RAB14 (Ras-related protein Rab-14), Sus scrofa [Q52NJ6]

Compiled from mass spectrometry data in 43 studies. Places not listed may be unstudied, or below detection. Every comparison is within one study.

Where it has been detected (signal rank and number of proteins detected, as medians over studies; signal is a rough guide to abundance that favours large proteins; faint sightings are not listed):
* pancreas	no. 400 of 6500 (2 studies, 140 to 660)
* duodenum	no. 310 of 3500 (1 study)
* retina	no. 140 of 630 (2 studies, 120 to 160)
* longissimus dorsi muscle	no. 420 of 5100 (1 study)
* stomach fundus	no. 360 of 2400 (1 study)
* pituitary gland	no. 600 of 6400 (1 study)
* sperm	no. 300 of 1500 (2 studies, 280 to 310)
* pancreatic ductal organoids	no. 700 of 8300 (1 study)
* distal colon	no. 440 of 3200 (1 study)
* ileum	no. 440 of 3300 (1 study)
* stomach pylorus	no. 430 of 3000 (1 study)
* anterior pituitary cells	no. 630 of 6400 (1 study)
* sperm	no. 330 of 1700 (1 study)
* adenohypophysis	no. 440 of 2600 (1 study)
* glomerulus	no. 320 of 1400 (1 study)
* endometrium	no. 620 of 5100 (1 study)
* kidney	no. 530 of 3300 (1 study)
* caudate nucleus	no. 710 of 5100 (1 study)
* cerebral cortex	no. 690 of 4600 (1 study)
* heart	no. 500 of 2400 (1 study)
* jejunum	no. 380 of 1300 (1 study)
* breast	no. 510 of 2200 (1 study)
* lung	no. 740 of 4200 (2 studies, 700 to 780)
* lung upper lobe	no. 610 of 2900 (1 study)
* airway leukocytes	no. 570 of 2400 (1 study)
* lung lower lobe	no. 650 of 3200 (1 study)
* jejunum	no. 680 of 3500 (1 study)
* IPEC-J2 cells (Sus scrofa with Salmonella enterica)	no. 540 of 2100 (1 study)
* jejunum (Sus scrofa domesticus with Porcine epidemic diarrhea virus)	no. 430 of 1300 (1 study)
* proximal colon	no. 740 of 3500 (1 study)
* lung	no. 670 of 2800 (2 studies, 480 to 860)
* muscle satellite cells	no. 700 of 2700 (1 study)
* artery	no. 640 of 2100 (1 study)
* liver	no. 890 of 3700 (2 studies, 560 to 1200)
* liver	no. 580 of 1500 (1 study)
* granulosa cells	no. 970 of 3700 (2 studies, 670 to 1300)
* IPEC-J2 cells	no. 720 of 2000 (1 study)
* peripheral blood mononuclear cells	no. 860 of 2800 (1 study)
* cecum	no. 1000 of 3500 (1 study)
* left atrium	no. 1300 of 5200 (1 study)
* left ventricle	no. 1300 of 5000 (1 study)
* oocytes	no. 800 of 1700 (1 study)
* right atrium	no. 1500 of 5200 (1 study)
* right ventricle	no. 1500 of 5000 (1 study)
* small intestine submucosa	no. 760 of 1300 (1 study)
* skeletal muscle	no. 1100 of 2600 (2 studies, 910 to 1300)
* fermented sausage (Sus scrofa with Lactococcus lactis)	no. 1000 of 1900 (1 study)
* vocal fold	no. 1100 of 1600 (1 study)
* heart left ventricle	no. 2100 of 3500 (1 study)

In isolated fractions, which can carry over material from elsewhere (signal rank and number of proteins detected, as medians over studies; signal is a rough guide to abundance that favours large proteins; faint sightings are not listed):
* gastric parietal cells, tubulovesicles	no. 77 of 2400 (1 study)
* gastric parietal cells, stimulation-associated vesicles	no. 140 of 2400 (1 study)
* seminal plasma, extracellular vesicles	no. 200 of 1500 (2 studies, 150 to 240)
* kidney, cytosol	no. 390 of 1600 (1 study)
* artery, decellularized extracellular matrix	no. 530 of 2400 (1 study)